At5g27560 – DUF1995 domain protein, putative (DUF1995), Arabidopsis thaliana [AT5G27560]

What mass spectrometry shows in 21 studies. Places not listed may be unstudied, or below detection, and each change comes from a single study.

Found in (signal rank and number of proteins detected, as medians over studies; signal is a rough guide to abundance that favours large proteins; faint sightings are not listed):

• seedling | rank 1800 of 4500 (8 studies, middle half 1400 to 2400)
• whole plant | rank 2100 of 5600 (4 studies, 1300 to 4400)
• leaf | rank 1800 of 3700 (3 studies, 1600 to 2100)
• shoot | rank 2500 of 5000 (2 studies, 2100 to 2900)
• leaf epidermis | rank 2500 of 3700 (1 study)

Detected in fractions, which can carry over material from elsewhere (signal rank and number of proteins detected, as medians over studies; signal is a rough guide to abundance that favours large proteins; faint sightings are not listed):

• leaf, thylakoid BN-PAGE band 3 | rank 67 of 380 (1 study)

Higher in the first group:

• leaves of 28-day-old Arabidopsis thaliana plants | pNHP1 line vs wild type | 2.1x (n=3)
• whole seedlings of Arabidopsis thaliana Col-0 grown 3 days in the dark | 24 h white light vs 0 h (etiolated) | 2.3x (n=3)
• whole seedlings of Arabidopsis thaliana Col-0 grown 3 days in the dark | 48 h white light vs 0 h (etiolated) | 2.2x (n=3)
• whole seedlings of Arabidopsis thaliana Col-0 grown 3 days in the dark | 72 h white light vs 0 h (etiolated) | 6.1x (n=3)
• whole seedlings of Arabidopsis thaliana Col-0 grown 3 days in the dark | 96 h white light vs 0 h (etiolated) | 5.2x (n=3)

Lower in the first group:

• 3-day-old Arabidopsis thaliana seedlings | bpg2 mutant with heterozygous uS10c deletion vs wild type | 2.5x (n=3)
• seedlings of Arabidopsis thaliana Col-0 | 150 mM NaCl for 2 days vs untreated, in Col-0 | 2.5x (n=3)
• Arabidopsis thaliana Col-0 plants | carbon starvation vs control with carbon | 3.1x (n=4)
• Arabidopsis thaliana Col-0 plants | nitrogen starvation vs control with nitrogen | 3.1x (n=4)
• Arabidopsis thaliana plants | carbon starvation vs control with carbon, in atg5 knockout | 8.3x (n=4)
• Arabidopsis thaliana plants | nitrogen starvation vs control with nitrogen, in atg5 knockout | 2.2x (n=4); this study has 4 more such comparisons